## Plasmodium falciparum PF3D7_1030600, N(6)-L-threonylcarbamoyladenine synthase [Q8IJ99]

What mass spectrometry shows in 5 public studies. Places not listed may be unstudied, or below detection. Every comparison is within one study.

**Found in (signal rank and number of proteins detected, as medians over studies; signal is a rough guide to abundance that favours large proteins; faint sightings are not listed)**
* asexual blood stage (Plasmodium falciparum with Homo sapiens): rank 1300 of 5900 (1 study)
* stage V gametocytes: rank 1200 of 2300 (1 study)
* cultured cells: rank 1600 of 3800 (2 studies, 1500 to 1800)
* cultured cells (Plasmodium falciparum with Homo sapiens): rank 1500 of 2600 (1 study)
* gametocytes: rank 2800 of 4300 (1 study)